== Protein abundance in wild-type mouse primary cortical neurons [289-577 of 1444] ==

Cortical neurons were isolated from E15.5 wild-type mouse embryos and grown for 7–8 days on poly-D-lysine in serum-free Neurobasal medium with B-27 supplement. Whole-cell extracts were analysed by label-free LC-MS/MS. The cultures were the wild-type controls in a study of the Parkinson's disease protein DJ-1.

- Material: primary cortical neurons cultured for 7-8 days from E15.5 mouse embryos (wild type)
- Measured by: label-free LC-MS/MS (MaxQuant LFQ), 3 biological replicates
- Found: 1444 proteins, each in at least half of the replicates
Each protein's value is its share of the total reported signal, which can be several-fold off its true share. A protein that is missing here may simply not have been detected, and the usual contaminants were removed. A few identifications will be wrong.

289. Cyc1 – Cytochrome c1, heme protein, mitochondrial	570 ppm
290. Hnrnpr – Heterogeneous nuclear ribonucleoprotein Q	570 ppm
291. Actr2 – Actin-related protein 2	560 ppm
292. Rpl24 – Large ribosomal subunit protein eL24	560 ppm
293. Khsrp – Far upstream element-binding protein 2	560 ppm
294. Rps19 – Small ribosomal subunit protein eS19	560 ppm
295. Prkar2b – cAMP-dependent protein kinase type II-beta regulatory subunit	550 ppm
296. Stx1b – Syntaxin-1B	540 ppm
297. Ctsd – Cathepsin D	540 ppm
298. Psma7 – Proteasome subunit alpha type-7	540 ppm
299. Dlst – Dihydrolipoyllysine-residue succinyltransferase component of 2-oxoglutarate dehydrogenase complex, mitochondrial	540 ppm
300. Snd1 – Staphylococcal nuclease domain-containing protein 1	530 ppm
301. Rpl18 – Large ribosomal subunit protein eL18	530 ppm
302. Rpl21 – Large ribosomal subunit protein eL21	530 ppm
303. Uggt1 – UDP-glucose:glycoprotein glucosyltransferase 1	520 ppm
304. Flna – Filamin-A	520 ppm
305. Nap1l4 – Nucleosome assembly protein 1-like 4	520 ppm
306. Gnas – Guanine nucleotide-binding protein G(s) subunit alpha isoforms short	520 ppm
307. Rac1 – Ras-related C3 botulinum toxin substrate 1	520 ppm
308. Ckap4 – Cytoskeleton-associated protein 4	520 ppm
309. Hsd17b10 – 3-hydroxyacyl-CoA dehydrogenase type-2	520 ppm
310. Hadha – Trifunctional enzyme subunit alpha, mitochondrial	520 ppm
311. L1cam – Neural cell adhesion molecule L1	510 ppm
312. Iars1 – Isoleucine--tRNA ligase, cytoplasmic	510 ppm
313. Epb41l1 – Band 4.1-like protein 1	510 ppm
314. Ddah2 – Putative hydrolase DDAH2	510 ppm
315. Nckap1 – Nck-associated protein 1	510 ppm
316. Hnrnpa0 – Heterogeneous nuclear ribonucleoprotein A0	500 ppm
317. Cyb5r3 – NADH-cytochrome b5 reductase 3	500 ppm
318. Cbx3 – Chromobox protein homolog 3	500 ppm
319. Rala – Ras-related protein Ral-A	500 ppm
320. Cenpv – Centromere protein V	500 ppm
321. Pabpc1 – Polyadenylate-binding protein 1	500 ppm
322. Hint1 – Adenosine 5'-monophosphoramidase HINT1	500 ppm
323. Crip2 – Cysteine-rich protein 2	490 ppm
324. Psmc2 – 26S proteasome regulatory subunit 7	490 ppm
325. Rab5c – Ras-related protein Rab-5C	480 ppm
326. Ddost – Dolichyl-diphosphooligosaccharide--protein glycosyltransferase 48 kDa subunit	480 ppm
327. Arpc4 – Actin-related protein 2/3 complex subunit 4	480 ppm
328. Oga – Protein O-GlcNAcase	480 ppm
329. Kif2a – Kinesin-like protein KIF2A	480 ppm
330. Lrrc59 – Leucine-rich repeat-containing protein 59	480 ppm
331. Mtco2 – Cytochrome c oxidase subunit 2	480 ppm
332. Pafah1b3 – Platelet-activating factor acetylhydrolase IB subunit alpha1	480 ppm
333. Atp2b1 – Plasma membrane calcium-transporting ATPase 1	480 ppm
334. Capzb – F-actin-capping protein subunit beta	470 ppm
335. Ogdh – 2-oxoglutarate dehydrogenase complex component E1	470 ppm
336. Taldo1 – Transaldolase	470 ppm
337. Rpl7 – Large ribosomal subunit protein uL30	470 ppm
338. Marcksl1 – MARCKS-related protein	460 ppm
339. Prpf8 – Pre-mRNA-processing-splicing factor 8	460 ppm
340. Septin7 – Septin-7	460 ppm
341. Eftud2 – 116 kDa U5 small nuclear ribonucleoprotein component	460 ppm
342. Rtn3 – Reticulon-3	460 ppm
343. Psma3 – Proteasome subunit alpha type-3	460 ppm
344. Cat – Catalase	460 ppm
345. Negr1 – Neuronal growth regulator 1	460 ppm
346. Cdc42 – Cell division control protein 42 homolog	450 ppm
347. Echs1 – Enoyl-CoA hydratase, mitochondrial	450 ppm
348. Sod1 – Superoxide dismutase [Cu-Zn]	450 ppm
349. Rpl22 – Large ribosomal subunit protein eL22	450 ppm
350. Ptbp2 – Polypyrimidine tract-binding protein 2	450 ppm
351. Psma1 – Proteasome subunit alpha type-1	450 ppm
352. Dnm1l – Dynamin-1-like protein	450 ppm
353. Map6 – Microtubule-associated protein 6	450 ppm
354. Sf3b1 – Splicing factor 3B subunit 1	450 ppm
355. Slc1a3 – Excitatory amino acid transporter 1	440 ppm
356. Atp6v0d1 – V-type proton ATPase subunit d 1	440 ppm
357. Atp5mf – ATP synthase F(0) complex subunit f, mitochondrial	440 ppm
358. Stip1 – Stress-induced-phosphoprotein 1	440 ppm
359. Atp5me – ATP synthase F(0) complex subunit e, mitochondrial	440 ppm
360. Myef2 – Myelin expression factor 2	440 ppm
361. Kif5b – Kinesin-1 heavy chain	430 ppm
362. Gstm1 – Glutathione S-transferase Mu 1	430 ppm
363. Vat1 – Synaptic vesicle membrane protein VAT-1 homolog	430 ppm
364. Scrn1 – Secernin-1	430 ppm
365. Gpm6b – Neuronal membrane glycoprotein M6-b	430 ppm
366. Sfxn1 – Sideroflexin-1	430 ppm
367. Atp1a2 – Sodium/potassium-transporting ATPase subunit alpha-2	430 ppm
368. Gls – Glutaminase kidney isoform, mitochondrial	430 ppm
369. Tpp2 – Tripeptidyl-peptidase 2	420 ppm
370. Alyref – THO complex subunit 4	420 ppm
371. Ddb1 – DNA damage-binding protein 1	420 ppm
372. Sucla2 – Succinate--CoA ligase [ADP-forming] subunit beta, mitochondrial	420 ppm
373. Prdx6 – Peroxiredoxin-6	420 ppm
374. Pgrmc1 – Membrane-associated progesterone receptor component 1	420 ppm
375. Macf1 – Microtubule-actin cross-linking factor 1, isoforms 1/2/3/4	420 ppm
376. Psmb1 – Proteasome subunit beta type-1	420 ppm
377. Rps20 – Small ribosomal subunit protein uS10	410 ppm
378. Aldh2 – Aldehyde dehydrogenase, mitochondrial	410 ppm
379. Sdhb – Succinate dehydrogenase [ubiquinone] iron-sulfur subunit, mitochondrial	410 ppm
380. Rab2a – Ras-related protein Rab-2A	410 ppm
381. Nipsnap1 – Protein NipSnap homolog 1	410 ppm
382. Paics – Bifunctional phosphoribosylaminoimidazole carboxylase/phosphoribosylaminoimidazole succinocarboxamide synthetase	410 ppm
383. Prdx5 – Peroxiredoxin-5, mitochondrial	410 ppm
384. Elavl1 – ELAV-like protein 1	410 ppm
385. Myl6 – Myosin light polypeptide 6	400 ppm
386. Rab1a – Ras-related protein Rab-1A	400 ppm
387. Lamp1 – Lysosome-associated membrane glycoprotein 1	400 ppm
388. Rpl27a – Large ribosomal subunit protein uL15	400 ppm
389. Nme2 – Nucleoside diphosphate kinase B	400 ppm
390. Acot7 – Cytosolic acyl coenzyme A thioester hydrolase	400 ppm
391. Lrp1 – Prolow-density lipoprotein receptor-related protein 1	400 ppm
392. Fh – Fumarate hydratase, mitochondrial	400 ppm
393. Prpf19 – Pre-mRNA-processing factor 19	400 ppm
394. Dhx15 – ATP-dependent RNA helicase DHX15	400 ppm
395. Ilf3 – Interleukin enhancer-binding factor 3	400 ppm
396. Tpt1 – Translationally-controlled tumor protein	390 ppm
397. Snap91 – Clathrin coat assembly protein AP180	390 ppm
398. Etfb – Electron transfer flavoprotein subunit beta	390 ppm
399. Fkbp4 – Peptidyl-prolyl cis-trans isomerase FKBP4	390 ppm
400. Hspe1 – 10 kDa heat shock protein, mitochondrial	390 ppm
401. Ddx39b – Spliceosome RNA helicase Ddx39b	380 ppm
402. Hmgb3 – High mobility group protein B3	380 ppm
403. Slc25a11 – Mitochondrial 2-oxoglutarate/malate carrier protein	380 ppm
404. Eif3a – Eukaryotic translation initiation factor 3 subunit A	380 ppm
405. Fubp1 – Far upstream element-binding protein 1	380 ppm
406. Caprin1 – Caprin-1	380 ppm
407. Opa1 – Dynamin-like GTPase OPA1, mitochondrial	380 ppm
408. Prep – Prolyl endopeptidase	380 ppm
409. Psma2 – Proteasome subunit alpha type-2	380 ppm
410. Rbm3 – RNA-binding protein 3	380 ppm
411. Ranbp1 – Ran-specific GTPase-activating protein	370 ppm
412. Smarcc2 – SWI/SNF complex subunit SMARCC2	370 ppm
413. Ddah1 – N(G),N(G)-dimethylarginine dimethylaminohydrolase 1	370 ppm
414. Gsk3b – Glycogen synthase kinase-3 beta	370 ppm
415. Rab3a – Ras-related protein Rab-3A	370 ppm
416. Psmd3 – 26S proteasome non-ATPase regulatory subunit 3	370 ppm
417. Trim2 – Tripartite motif-containing protein 2	370 ppm
418. Lasp1 – LIM and SH3 domain protein 1	370 ppm
419. Khdrbs1/Khdrbs2 – KH domain-containing, RNA-binding, signal transduction-associated protein 1	360 ppm
420. Ddx1 – ATP-dependent RNA helicase DDX1	360 ppm
421. Rps25 – Small ribosomal subunit protein eS25	360 ppm
422. Atp6v1e1 – V-type proton ATPase subunit E 1	360 ppm
423. Cttn – Src substrate cortactin	360 ppm
424. Mthfd1 – C-1-tetrahydrofolate synthase, cytoplasmic	360 ppm
425. Cox5a – Cytochrome c oxidase subunit 5A, mitochondrial	360 ppm
426. Hyou1 – Hypoxia up-regulated protein 1	360 ppm
427. Rpl27 – Large ribosomal subunit protein eL27	360 ppm
428. Rpl9 – Large ribosomal subunit protein uL6	360 ppm
429. Lars1 – Leucine--tRNA ligase, cytoplasmic	360 ppm
430. Erlin2 – Erlin-2	360 ppm
431. Dars1 – Aspartate--tRNA ligase, cytoplasmic	350 ppm
432. Psma4 – Proteasome subunit alpha type-4	350 ppm
433. Sec31b – Protein transport protein Sec31B	350 ppm, found in 2 of 3
434. Glg1 – Golgi apparatus protein 1	350 ppm
435. Add2 – Beta-adducin	350 ppm
436. Rps17 – Small ribosomal subunit protein eS17	350 ppm
437. Rpl8 – Large ribosomal subunit protein uL2	350 ppm
438. Nsfl1c – NSFL1 cofactor p47	350 ppm
439. Rps12 – Small ribosomal subunit protein eS12	350 ppm
440. Atp5f1d – ATP synthase F(1) complex subunit delta, mitochondrial	340 ppm
441. Esd – S-formylglutathione hydrolase	340 ppm
442. Ap3b2 – AP-3 complex subunit beta-2	340 ppm
443. Prkcsh – Glucosidase 2 subunit beta	340 ppm
444. Psmb4 – Proteasome subunit beta type-4	340 ppm
445. Psmb6 – Proteasome subunit beta type-6	340 ppm
446. Gprin1 – G protein-regulated inducer of neurite outgrowth 1	340 ppm
447. Psmc6 – 26S proteasome regulatory subunit 10B	340 ppm
448. Tomm70 – Mitochondrial import receptor subunit TOM70	330 ppm
449. Rpl23a – Large ribosomal subunit protein uL23	330 ppm
450. Dlat – Dihydrolipoyllysine-residue acetyltransferase component of pyruvate dehydrogenase complex, mitochondrial	330 ppm
451. Xpo1 – Exportin-1	330 ppm
452. Aldh5a1 – Succinate-semialdehyde dehydrogenase, mitochondrial	330 ppm
453. Cyb5b – Cytochrome b5 type B	330 ppm
454. Ccar2 – Cell cycle and apoptosis regulator protein 2	330 ppm
455. Eif3c – Eukaryotic translation initiation factor 3 subunit C	330 ppm
456. Snap25 – Synaptosomal-associated protein 25	320 ppm
457. Usp9x – Ubiquitin carboxyl-terminal hydrolase 9X	320 ppm
458. Psmb5 – Proteasome subunit beta type-5	320 ppm
459. Atp6v1h – V-type proton ATPase subunit H	320 ppm
460. Copb2 – Coatomer subunit beta'	320 ppm
461. Pa2g4 – Proliferation-associated protein 2G4	310 ppm
462. Copb1 – Coatomer subunit beta	310 ppm
463. Ndufa9 – NADH dehydrogenase [ubiquinone] 1 alpha subcomplex subunit 9, mitochondrial	310 ppm
464. Mtch2 – Mitochondrial carrier homolog 2	310 ppm
465. Sptbn2 – Spectrin beta chain	310 ppm
466. Erp29 – Endoplasmic reticulum resident protein 29	310 ppm
467. Cmpk1 – UMP-CMP kinase	310 ppm
468. Shmt2 – Serine hydroxymethyltransferase, mitochondrial	310 ppm
469. Mapre2 – Microtubule-associated protein RP/EB family member 2	310 ppm
470. Scamp3 – Secretory carrier-associated membrane protein 3	310 ppm, found in 2 of 3
471. Eif5a2/Eif5a – Eukaryotic translation initiation factor 5A-2	310 ppm
472. Actn4 – Alpha-actinin-4	300 ppm
473. Suclg1 – Succinate--CoA ligase [ADP/GDP-forming] subunit alpha, mitochondrial	300 ppm
474. Rpl17 – Large ribosomal subunit protein uL22	300 ppm
475. Srgap2 – SLIT-ROBO Rho GTPase-activating protein 2	300 ppm
476. Ilf2 – Interleukin enhancer-binding factor 2	300 ppm
477. Eif3b – Eukaryotic translation initiation factor 3 subunit B	300 ppm
478. Casp3 – Caspase-3	300 ppm
479. Parp1 – Poly [ADP-ribose] polymerase 1	300 ppm
480. Dnm1 – Dynamin-1	300 ppm
481. Top1 – DNA topoisomerase 1	300 ppm
482. Rpn2 – Dolichyl-diphosphooligosaccharide--protein glycosyltransferase subunit 2	300 ppm
483. Vars1 – Valine--tRNA ligase	300 ppm
484. Ndufb4 – NADH dehydrogenase [ubiquinone] 1 beta subcomplex subunit 4	300 ppm
485. Oat – Ornithine aminotransferase, mitochondrial	300 ppm
486. Map1lc3a – Microtubule-associated protein 1 light chain 3 alpha	300 ppm
487. Septin11 – Septin-11	300 ppm
488. Rars1 – Arginine--tRNA ligase, cytoplasmic	300 ppm
489. Adh5 – Alcohol dehydrogenase class-3	300 ppm
490. Supt16h – FACT complex subunit SPT16	300 ppm
491. Ptprs – Receptor-type tyrosine-protein phosphatase S	300 ppm
492. Nedd4 – E3 ubiquitin-protein ligase NEDD4	290 ppm
493. Capza2 – F-actin-capping protein subunit alpha-2	290 ppm
494. Arl8a – ADP-ribosylation factor-like protein 8A	290 ppm
495. Psmc5 – 26S proteasome regulatory subunit 8	290 ppm
496. Rufy3 – Protein RUFY3	290 ppm
497. Eef1d – Elongation factor 1-delta	290 ppm
498. Rpl34 – Large ribosomal subunit protein eL34	290 ppm
499. Sars1 – Serine--tRNA ligase, cytoplasmic	290 ppm
500. Ruvbl1 – RuvB-like 1	290 ppm
501. Map4 – Microtubule-associated protein 4	290 ppm
502. Elp1 – Elongator complex protein 1	290 ppm
503. Kif21b – Kinesin-like protein KIF21B	290 ppm
504. Dnaja1 – DnaJ homolog subfamily A member 1	290 ppm
505. Ube2o – (E3-independent) E2 ubiquitin-conjugating enzyme UBE2O	280 ppm
506. Psma5 – Proteasome subunit alpha type-5	280 ppm
507. Hnrnpdl – Heterogeneous nuclear ribonucleoprotein D-like	280 ppm
508. Clasp2 – CLIP-associating protein 2	280 ppm
509. Rps23 – Small ribosomal subunit protein uS12	280 ppm
510. Tubb4b – Tubulin beta-4B chain	280 ppm
511. Ndufb8 – NADH dehydrogenase [ubiquinone] 1 beta subcomplex subunit 8, mitochondrial	280 ppm
512. Nasp – Nuclear autoantigenic sperm protein	280 ppm
513. Farp1 – FERM, ARHGEF and pleckstrin domain-containing protein 1	280 ppm
514. Hdgfl3 – Hepatoma-derived growth factor-related protein 3	280 ppm
515. Ctnnd1 – Catenin delta-1	280 ppm
516. Gpd2 – Glycerol-3-phosphate dehydrogenase, mitochondrial	270 ppm
517. H1-2 – Histone H1.2	270 ppm
518. Chd4 – Chromodomain-helicase-DNA-binding protein 4	270 ppm
519. C1qbp – Complement component 1 Q subcomponent-binding protein, mitochondrial	270 ppm
520. Cep170 – Centrosomal protein of 170 kDa	270 ppm
521. Mapk1 – Mitogen-activated protein kinase 1	270 ppm
522. Pfkm – ATP-dependent 6-phosphofructokinase, muscle type	270 ppm
523. Tp53bp1 – TP53-binding protein 1	270 ppm
524. Psmd6 – 26S proteasome non-ATPase regulatory subunit 6	270 ppm
525. Ctnnd2 – Catenin delta-2	270 ppm
526. Letm1 – Mitochondrial proton/calcium exchanger protein	270 ppm
527. Ina – Alpha-internexin	260 ppm
528. Rpl31 – Large ribosomal subunit protein eL31	260 ppm
529. Tpm3-rs7 – Tropomyosin 3, related sequence 7	260 ppm
530. Dcakd – Dephospho-CoA kinase domain-containing protein	260 ppm
531. Vapa – Vesicle-associated membrane protein-associated protein A	260 ppm
532. Hsdl1 – Inactive hydroxysteroid dehydrogenase-like protein 1	260 ppm
533. Dynll2 – Dynein light chain 2, cytoplasmic	260 ppm
534. Acox1 – Peroxisomal acyl-coenzyme A oxidase 1	260 ppm
535. Park7 – Parkinson disease protein 7 homolog	260 ppm
536. Nop56 – Nucleolar protein 56	260 ppm
537. Acaa1a/Acaa1b – 3-ketoacyl-CoA thiolase A, peroxisomal	260 ppm
538. Arf1/Arf3 – ADP-ribosylation factor 1	260 ppm
539. Tmpo – Lamina-associated polypeptide 2, isoforms beta/delta/epsilon/gamma	260 ppm
540. Akr1a1 – Aldo-keto reductase family 1 member A1	250 ppm
541. Pgd – 6-phosphogluconate dehydrogenase, decarboxylating	250 ppm
542. Ndufb10 – NADH dehydrogenase [ubiquinone] 1 beta subcomplex subunit 10	250 ppm
543. Scarb2 – Lysosome membrane protein 2	250 ppm
544. Psap – Prosaposin	250 ppm
545. Wars1 – Tryptophan--tRNA ligase, cytoplasmic	250 ppm
546. Hsd17b12 – Very-long-chain 3-oxoacyl-CoA reductase	250 ppm
547. Etfa – Electron transfer flavoprotein subunit alpha, mitochondrial	250 ppm
548. Acaca – Acetyl-CoA carboxylase 1	250 ppm
549. Trap1 – Heat shock protein 75 kDa, mitochondrial	250 ppm
550. Idh3g – Isocitrate dehydrogenase [NAD] subunit gamma 1, mitochondrial	250 ppm
551. Klc1 – Kinesin light chain 1	250 ppm
552. Cnpy2 – Protein canopy homolog 2	250 ppm
553. Hnrnpf – Heterogeneous nuclear ribonucleoprotein F	250 ppm
554. Atat1 – Alpha-tubulin N-acetyltransferase 1	250 ppm
555. Cbr1 – Carbonyl reductase [NADPH] 1	250 ppm
556. Prdx4 – Peroxiredoxin-4	240 ppm, found in 2 of 3
557. Srsf2 – Serine/arginine-rich splicing factor 2	240 ppm
558. Eif2s3x/Eif2s3y – Eukaryotic translation initiation factor 2 subunit 3, X-linked	240 ppm
559. Rps27a – Ubiquitin-ribosomal protein eS31 fusion protein	240 ppm
560. Ptges3 – Prostaglandin E synthase 3	240 ppm
561. Actr1a – Alpha-centractin	240 ppm
562. Ndufv1 – NADH dehydrogenase [ubiquinone] flavoprotein 1, mitochondrial	240 ppm
563. Ahcy – Adenosylhomocysteinase	240 ppm
564. Emc1 – ER membrane protein complex subunit 1	240 ppm
565. Gnai1 – Guanine nucleotide-binding protein G(i) subunit alpha-1	240 ppm
566. Ndufs3 – NADH dehydrogenase [ubiquinone] iron-sulfur protein 3, mitochondrial	240 ppm
567. Rhob – Rho-related GTP-binding protein RhoB	240 ppm
568. Synj1 – Synaptojanin-1	240 ppm
569. Nova2 – RNA-binding protein Nova-2	230 ppm
570. Ipo7 – Importin-7	230 ppm
571. Septin3 – Neuronal-specific septin-3	230 ppm
572. Nln – Neurolysin, mitochondrial	230 ppm
573. Nap1l1 – Nucleosome assembly protein 1-like 1	230 ppm
574. Aifm1 – Apoptosis-inducing factor 1, mitochondrial	230 ppm
575. Serbp1 – SERPINE1 mRNA-binding protein 1	230 ppm
576. Aldh1l2 – Mitochondrial 10-formyltetrahydrofolate dehydrogenase	230 ppm
577. Psmc4 – 26S proteasome regulatory subunit 6B	230 ppm